**cyp27a2 – Si:ch211-113j14.1 in Danio rerio**

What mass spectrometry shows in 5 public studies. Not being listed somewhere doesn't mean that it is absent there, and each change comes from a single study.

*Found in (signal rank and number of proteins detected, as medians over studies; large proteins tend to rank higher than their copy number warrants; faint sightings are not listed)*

liver	#650 of 5200 (1 study)
gastrointestinal tract	#410 of 1700 (1 study)
testis	#590 of 1100 (1 study)
larva	#3100 of 6000 (1 study)
PAC2 cells	#4000 of 6400 (1 study)

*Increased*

day 14 (stationary phase) vs day 8 (exponential phase) [zebrafish PAC2 embryonic cell line cultured cells]: 2.9× (n=4)
day 28 (late stationary phase) vs day 4 (early exponential phase) [zebrafish PAC2 embryonic cell line cultured cells]: 4.5× (n=3)
day 18 (early stationary phase) vs day 7 (mid-exponential phase) [zebrafish PAC2 embryonic cell line cultured cells]: 3.9× (n=3)